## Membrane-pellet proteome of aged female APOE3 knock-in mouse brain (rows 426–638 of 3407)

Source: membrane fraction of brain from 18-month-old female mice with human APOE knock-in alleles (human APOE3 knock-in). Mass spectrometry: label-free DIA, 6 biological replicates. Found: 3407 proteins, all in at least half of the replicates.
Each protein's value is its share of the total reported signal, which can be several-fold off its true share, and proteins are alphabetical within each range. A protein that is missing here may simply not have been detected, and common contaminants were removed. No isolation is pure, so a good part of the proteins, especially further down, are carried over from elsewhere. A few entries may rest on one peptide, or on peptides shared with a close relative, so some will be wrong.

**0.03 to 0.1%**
Long-chain-fatty-acid--CoA ligase 6 (Acsl6): annotated in: mitochondrion and peroxisome; ADP-ribosylation factor-like protein 8B (Arl8b): annotated in: late endosome membrane and lysosome; Actin-related protein 2/3 complex subunit 1A (Arpc1a): annotated in: cytoplasm and cytoskeleton; Actin-related protein 2/3 complex subunit 2 (Arpc2): annotated in: cytoplasm and cytoskeleton; Actin-related protein 2/3 complex subunit 5-like protein (Arpc5l): annotated in: cytoplasm and cytoskeleton; V-type proton ATPase subunit S1 (Atp6ap1): annotated in: endoplasmic reticulum and cytoplasmic vesicle; Cullin-associated NEDD8-dissociated protein 1 (Cand1): annotated in: cytoplasm and nucleus; Dolichyl-diphosphooligosaccharide--protein glycosyltransferase 48 kDa subunit (Ddost): annotated in: endoplasmic reticulum; ELAV-like protein 1 (Elavl1): annotated in: cytoplasm and nucleus; Band 4.1-like protein 1 (Epb41l1): annotated in: cytoplasm and cytoskeleton; Guanine nucleotide-binding protein subunit alpha-11 (Gna11): annotated in: cell membrane and cytoplasm; Glutamate receptor 2 (Gria2): annotated in: cell membrane and postsynaptic cell membrane; Glutamate receptor 4 (Gria4): annotated in: cell membrane and postsynaptic cell membrane; Glutathione S-transferase Mu 1 (Gstm1): annotated in: cytoplasm; Guanylate cyclase soluble subunit beta-1 (Gucy1b1): annotated in: cytoplasm; Histone H2A type 2-B (H2ac21): annotated in: nucleus and chromosome; Hepatic and glial cell adhesion molecule (Hepacam): annotated in: cytoplasm and cell membrane; Hippocalcin-like protein 1 (Hpcal1): annotated in: membrane; 3-hydroxyacyl-CoA dehydrogenase type-2 (Hsd17b10): annotated in: mitochondrion; Protein lin-7 homolog C (Lin7c): annotated in: cell membrane and basolateral cell membrane; Prelamin-A/C (Lmna): annotated in: nucleus and nucleoplasm; Core histone macro-H2A.2 (Macroh2a2): annotated in: nucleus and chromosome; Microtubule-associated protein 1 light chain 3 alpha (Map1lc3a): annotated in: endomembrane system and cytoplasmic vesicle; Matrin-3 (Matr3): annotated in: nucleus; Glutathione S-transferase 3, mitochondrial (Mgst3): annotated in: mitochondrion; Neurocalcin-delta (Ncald); NADH dehydrogenase [ubiquinone] iron-sulfur protein 4, mitochondrial (Ndufs4): annotated in: mitochondrion.
Neuronal growth regulator 1 (Negr1): annotated in: cell membrane; Dynamin-like GTPase OPA1, mitochondrial (Opa1): annotated in: mitochondrion; Protein-arginine deiminase type-2 (Padi2): annotated in: cytoplasm; Pyruvate dehydrogenase protein X component, mitochondrial (Pdhx): annotated in: mitochondrion; Protein disulfide-isomerase A3 (Pdia3): annotated in: endoplasmic reticulum and melanosome; Phytanoyl-CoA hydroxylase-interacting protein-like (Phyhipl); Peroxiredoxin-6 (Prdx6): annotated in: cytoplasm and lysosome; cAMP-dependent protein kinase type II-beta regulatory subunit (Prkar2b): annotated in: cytoplasm and cell membrane; Protein kinase C beta type (Prkcb): annotated in: cytoplasm and nucleus; Proline-rich transmembrane protein 2 (Prrt2): annotated in: cell membrane and presynaptic cell membrane; Peroxiredoxin-like 2A (Prxl2a): annotated in: cytoplasm and secreted; Dihydropteridine reductase (Qdpr); Ras-related protein Rab-27A (Rab27a): annotated in: membrane and melanosome; Ras-related protein Rab-3C (Rab3c): annotated in: cell membrane; Ras-related protein Rab-3D (Rab3d): annotated in: cell membrane; Ras-related protein Rab-5A (Rab5a): annotated in: cell membrane and early endosome membrane; Rabphilin-3A (Rph3a): annotated in: cytoplasmic vesicle and secretory vesicle; Large ribosomal subunit protein eL14 (Rpl14): annotated in: cytoplasm; Large ribosomal subunit protein eL18 (Rpl18): annotated in: cytoplasm and cytosol; Large ribosomal subunit protein eL22 (Rpl22): annotated in: cytoplasm; Large ribosomal subunit protein uL30 (Rpl7): annotated in: cytoplasm; Small ribosomal subunit protein eS10 (Rps10): annotated in: cytoplasm and nucleus; Small ribosomal subunit protein uS13 (Rps18): annotated in: cytoplasm; Small ribosomal subunit protein eS7 (Rps7): annotated in: cytoplasm and cytoskeleton; Small ribosomal subunit protein uS2 (Rpsa): annotated in: cell membrane and cytoplasm; Protein S100-B (S100b): annotated in: cytoplasm and nucleus; Saccharopine dehydrogenase-like oxidoreductase (Sccpdh).
Solute carrier family 12 member 2 (Slc12a2): annotated in: basolateral cell membrane; Choline transporter-like protein 1 (Slc44a1): annotated in: cell membrane and mitochondrion; Transgelin-3 (Tagln3); Tropomodulin-2 (Tmod2): annotated in: cytoplasm and cytoskeleton; Lamina-associated polypeptide 2, isoforms beta/delta/epsilon/gamma (Tmpo): annotated in: nucleus and chromosome; Protein tweety homolog 1 (Ttyh1): annotated in: cell membrane; Vesicle-associated membrane protein 1 (Vamp1): annotated in: cytoplasmic vesicle and secretory vesicle.

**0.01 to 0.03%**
Mitochondrial potassium channel ATP-binding subunit (Abcb8): annotated in: mitochondrion; Beta-centractin (Actr1b): annotated in: cytoplasm and cytoskeleton; Acylglycerol kinase, mitochondrial (Agk): annotated in: mitochondrion; Apoptosis-inducing factor 1, mitochondrial (Aifm1): annotated in: mitochondrion and cytoplasm; CD166 antigen (Alcam): annotated in: cell membrane and cell projection; Aldehyde dehydrogenase, mitochondrial (Aldh2): annotated in: mitochondrion; Methylmalonate-semialdehyde/malonate-semialdehyde dehydrogenase [acylating], mitochondrial (Aldh6a1): annotated in: mitochondrion; AP-2 complex subunit sigma (Ap2s1): annotated in: cell membrane and membrane; ATPase family AAA domain-containing protein 3A (Atad3a): annotated in: mitochondrion; ATP synthase F(0) complex subunit j, mitochondrial (Atp5mj): annotated in: mitochondrion; ATP synthase F(0) complex subunit k, mitochondrial (Atp5mk): annotated in: mitochondrion; V-type proton ATPase subunit G 2 (Atp6v1g2): annotated in: melanosome and cytoplasmic vesicle; BAR/IMD domain-containing adapter protein 2 (Baiap2): annotated in: cytoplasm and membrane; Breast carcinoma-amplified sequence 1 homolog (Bcas1): annotated in: cytoplasm; Complement component 1 Q subcomponent-binding protein, mitochondrial (C1qbp): annotated in: mitochondrion and nucleus; Voltage-dependent calcium channel subunit alpha-2/delta-1 (Cacna2d1): annotated in: membrane and cell membrane; CaM kinase-like vesicle-associated protein (Camkv): annotated in: cell membrane and cytoplasmic vesicle membrane; T-complex protein 1 subunit gamma (Cct3): annotated in: cytoplasm; T-complex protein 1 subunit delta (Cct4): annotated in: cytoplasm and melanosome; T-complex protein 1 subunit epsilon (Cct5): annotated in: cytoplasm and cytoskeleton; Cadherin-13 (Cdh13): annotated in: cell membrane and cytoplasm; Cadherin-2 (Cdh2): annotated in: cell membrane and sarcolemma; CDP-diacylglycerol--inositol 3-phosphatidyltransferase (Cdipt): annotated in: endoplasmic reticulum and cell membrane; Cofilin-1 (Cfl1): annotated in: nucleus and cytoplasm; MICOS complex subunit Mic19 (Chchd3): annotated in: mitochondrion and cytoplasm; Clathrin light chain A (Clta): annotated in: cytoplasmic vesicle membrane and membrane; Contactin-2 (Cntn2): annotated in: cell membrane.
Coronin-1A (Coro1a): annotated in: cytoplasm and cytoskeleton; Coronin-1C (Coro1c): annotated in: cell membrane and cell projection; Cytochrome c oxidase subunit 6A1, mitochondrial (Cox6a1): annotated in: mitochondrion; Cytochrome c oxidase subunit 7A2, mitochondrial (Cox7a2): annotated in: mitochondrion; Cysteine and glycine-rich protein 1 (Csrp1): annotated in: nucleus; Catenin alpha-2 (Ctnna2): annotated in: cell membrane and cytoplasm; NADH-cytochrome b5 reductase 3 (Cyb5r3): annotated in: endoplasmic reticulum and mitochondrion; Drebrin (Dbn1): annotated in: cytoplasm and cell projection; Dynactin subunit 2 (Dctn2): annotated in: cytoplasm and cytoskeleton; Probable ATP-dependent RNA helicase DDX17 (Ddx17): annotated in: nucleus and nucleolus; Spliceosome RNA helicase Ddx39b (Ddx39b): annotated in: nucleus and cytoplasm; ATP-dependent RNA helicase DDX3X (Ddx3x): annotated in: cell membrane and nucleus; Disks large homolog 2 (Dlg2): annotated in: cell membrane and postsynaptic density; DmX-like protein 2 (Dmxl2): annotated in: cytoplasmic vesicle and secretory vesicle; DnaJ homolog subfamily C member 5 (Dnajc5): annotated in: cytoplasm and cytosol; Dynamin-1-like protein (Dnm1l): annotated in: cytoplasm and cytosol; Dynamin-2 (Dnm2): annotated in: cytoplasm and cytoskeleton; Elongation factor 1-gamma (Eef1g); ERC protein 2 (Erc2): annotated in: cytoplasm and synapse; Electron transfer flavoprotein subunit alpha, mitochondrial (Etfa): annotated in: mitochondrion; Guanine deaminase (Gda); Ganglioside-induced differentiation-associated protein 1 (Gdap1): annotated in: mitochondrion and cytoplasm; Ganglioside-induced differentiation-associated protein 1-like 1 (Gdap1l1); Rab GDP dissociation inhibitor beta (Gdi2): annotated in: cytoplasm and membrane; Guanine nucleotide-binding protein G(s) subunit alpha isoforms XLas (Gnas): annotated in: cell membrane and apical cell membrane; Guanine nucleotide-binding protein G(I)/G(S)/G(O) subunit gamma-3 (Gng3): annotated in: cell membrane; Glucose-6-phosphate isomerase (Gpi): annotated in: cytoplasm and secreted.
Metabotropic glycine receptor (Gpr158): annotated in: cell membrane and postsynaptic cell membrane; G protein-regulated inducer of neurite outgrowth 1 (Gprin1): annotated in: cell membrane and cell projection; Metabotropic glutamate receptor 3 (Grm3): annotated in: cell membrane; Histone H2A.Z (H2az1): annotated in: nucleus and chromosome; Histone H2B type 2-E (H2bc21): annotated in: nucleus and chromosome; Potassium/sodium hyperpolarization-activated cyclic nucleotide-gated channel 2 (Hcn2): annotated in: cell membrane; 3-hydroxyisobutyrate dehydrogenase, mitochondrial (Hibadh): annotated in: mitochondrion; Heterogeneous nuclear ribonucleoprotein L (Hnrnpl): annotated in: nucleus and nucleoplasm; Heterogeneous nuclear ribonucleoprotein M (Hnrnpm): annotated in: nucleus; Heterogeneous nuclear ribonucleoprotein U-like protein 2 (Hnrnpul2): annotated in: nucleus; Very-long-chain 3-oxoacyl-CoA reductase (Hsd17b12): annotated in: endoplasmic reticulum; Heat shock 70 kDa protein 4 (Hspa4): annotated in: cytoplasm; Heat shock 70 kDa protein 4L (Hspa4l): annotated in: cytoplasm and nucleus; Intercellular adhesion molecule 5 (Icam5): annotated in: membrane; Inositol 1,4,5-trisphosphate-gated calcium channel ITPR1 (Itpr1): annotated in: endoplasmic reticulum and cytoplasmic vesicle; Potassium voltage-gated channel subfamily A member 2 (Kcna2): annotated in: cell membrane and membrane; Voltage-gated potassium channel subunit beta-2 (Kcnab2): annotated in: cytoplasm and membrane; Alpha-ketoglutarate dehydrogenase component 4 (Kgd4): annotated in: mitochondrion; Neural cell adhesion molecule L1 (L1cam): annotated in: cell membrane and cell projection; Laminin subunit gamma-1 (Lamc1): annotated in: secreted and extracellular space; LanC-like protein 2 (Lancl2): annotated in: nucleus and cytoplasm; LIM and SH3 domain protein 1 (Lasp1): annotated in: cytoplasm and cell cortex; Amine oxidase [flavin-containing] B (Maob): annotated in: mitochondrion; Microtubule-associated protein 4 (Map4): annotated in: cytoplasm and cytoskeleton; Calcium uniporter protein, mitochondrial (Mcu): annotated in: mitochondrion; Methyl-CpG-binding protein 2 (Mecp2): annotated in: nucleus; Mitochondrial pyruvate carrier 2 (Mpc2): annotated in: mitochondrion.
MAGUK p55 subfamily member 2 (Mpp2): annotated in: cell projection and dendrite; Mitochondrial carrier homolog 1 (Mtch1): annotated in: mitochondrion; NADH-ubiquinone oxidoreductase chain 1 (Mtnd1): annotated in: mitochondrion; NADH-ubiquinone oxidoreductase chain 4 (Mtnd4): annotated in: mitochondrion; Metaxin-2 (Mtx2): annotated in: mitochondrion; Myelin expression factor 2 (Myef2): annotated in: nucleus; Unconventional myosin-XVIIIa (Myo18a): annotated in: Golgi and cytoplasm; Unconventional myosin-Id (Myo1d): annotated in: cytoplasm and perikaryon; Neural cell adhesion molecule 2 (Ncam2): annotated in: cell membrane; Neurocan core protein (Ncan): annotated in: secreted; Neurochondrin (Ncdn): annotated in: cytoplasm and cytosol; Nck-associated protein 1 (Nckap1): annotated in: cell membrane and cell projection; NADH dehydrogenase [ubiquinone] 1 alpha subcomplex subunit 1 (Ndufa1): annotated in: mitochondrion; NADH dehydrogenase [ubiquinone] 1 alpha subcomplex subunit 5 (Ndufa5): annotated in: mitochondrion; NADH dehydrogenase [ubiquinone] 1 beta subcomplex subunit 3 (Ndufb3): annotated in: mitochondrion; NADH dehydrogenase [ubiquinone] iron-sulfur protein 6, mitochondrial (Ndufs6): annotated in: mitochondrion; Na(+)/H(+) exchange regulatory cofactor NHE-RF1 (Nherf1): annotated in: cytoplasm and apical cell membrane; Non-POU domain-containing octamer-binding protein (Nono): annotated in: nucleus and nucleolus; Nucleophosmin (Npm1): annotated in: nucleus and nucleolus; Neurexin-3 (Nrxn3): annotated in: presynaptic cell membrane; Protein kinase C and casein kinase substrate in neurons protein 1 (Pacsin1): annotated in: cytoplasm and cell projection; Parkinson disease protein 7 homolog (Park7): annotated in: cell membrane and cytoplasm; Calmodulin regulator protein PCP4 (Pcp4); cGMP-dependent 3',5'-cyclic phosphodiesterase (Pde2a): annotated in: cytoplasm and mitochondrion; ATP-dependent 6-phosphofructokinase, muscle type (Pfkm): annotated in: cytoplasm and cell projection; ATP-dependent 6-phosphofructokinase, platelet type (Pfkp): annotated in: cytoplasm; PHD finger protein 24 (Phf24).
D-3-phosphoglycerate dehydrogenase (Phgdh); Peptidyl-prolyl cis-trans isomerase B (Ppib): annotated in: endoplasmic reticulum and melanosome; Serine/threonine-protein phosphatase PP1-alpha catalytic subunit (Ppp1ca): annotated in: cytoplasm and nucleus; Neurabin-2 (Ppp1r9b): annotated in: cytoplasm and cytoskeleton; PC4 and SFRS1-interacting protein (Psip1): annotated in: nucleus; Transcriptional activator protein Pur-alpha (Pura): annotated in: nucleus; Glycogen phosphorylase, brain form (Pygb); Ras-related protein Rab-18 (Rab18): annotated in: endoplasmic reticulum and Golgi; Ras-related protein Rab-1B (Rab1b): annotated in: cytoplasm and membrane; Ras-related protein Rab-27B (Rab27b): annotated in: membrane and late endosome; Ras-related protein Rab-6A (Rab6a): annotated in: Golgi and cytoplasmic vesicle; Ras-related protein Rap-2b (Rap2b): annotated in: recycling endosome membrane; Rho-related GTP-binding protein RhoG (Rhog): annotated in: cell membrane; Large ribosomal subunit protein uL5 (Rpl11): annotated in: nucleus and nucleolus; Large ribosomal subunit protein uL11 (Rpl12): annotated in: cytoplasm; Large ribosomal subunit protein eL6 (Rpl6): annotated in: cytoplasm and cytosol; Small ribosomal subunit protein uS11 (Rps14): annotated in: cytoplasm and nucleus; Small ribosomal subunit protein uS9 (Rps16): annotated in: cytoplasm and nucleus; Small ribosomal subunit protein uS3 (Rps3): annotated in: cytoplasm and nucleus; Small ribosomal subunit protein uS4 (Rps9): annotated in: cytoplasm and nucleus; Secretory carrier-associated membrane protein 5 (Scamp5): annotated in: cell membrane and Golgi; Septin-11 (Septin11): annotated in: cytoplasm and cytoskeleton; Splicing factor, proline- and glutamine-rich (Sfpq): annotated in: nucleus and cytoplasm; Probable proton-coupled zinc antiporter SLC30A3 (Slc30a3): annotated in: cytoplasmic vesicle and secretory vesicle; Sodium-driven chloride bicarbonate exchanger (Slc4a10): annotated in: basolateral cell membrane and apical cell membrane; Sodium/hydrogen exchanger 1 (Slc9a1): annotated in: cell membrane and basolateral cell membrane; Alpha-synuclein (Snca): annotated in: cytoplasm and membrane.
Small nuclear ribonucleoprotein Sm D3 (Snrpd3): annotated in: cytoplasm and cytosol; SRC kinase signaling inhibitor 1 (Srcin1): annotated in: cytoplasm and cytoskeleton; Serine/arginine-rich splicing factor 5 (Srsf5): annotated in: nucleus; Stress-induced-phosphoprotein 1 (Stip1): annotated in: cytoplasm and nucleus; Stathmin (Stmn1): annotated in: cytoplasm and cytoskeleton; Heterogeneous nuclear ribonucleoprotein Q (Syncrip): annotated in: nucleus and nucleoplasm; Synaptojanin-1 (Synj1): annotated in: cytoplasm and perinuclear region; TAR DNA-binding protein 43 (Tardbp): annotated in: nucleus and cytoplasm; Transketolase (Tkt); Transmembrane protein 11, mitochondrial (Tmem11): annotated in: mitochondrion; Tubulin alpha chain-like 3 (Tubal3): annotated in: cytoplasm and cytoskeleton; Ubiquitin-conjugating enzyme E2 variant 2 (Ube2v2); Versican core protein (Vcan): annotated in: secreted and extracellular space; Vacuolar protein sorting-associated protein 35 (Vps35): annotated in: cytoplasm and membrane; 14-3-3 protein beta/alpha (Ywhab): annotated in: cytoplasm and melanosome; 14-3-3 protein eta (Ywhah): annotated in: cytoplasm; 14-3-3 protein theta (Ywhaq): annotated in: cytoplasm.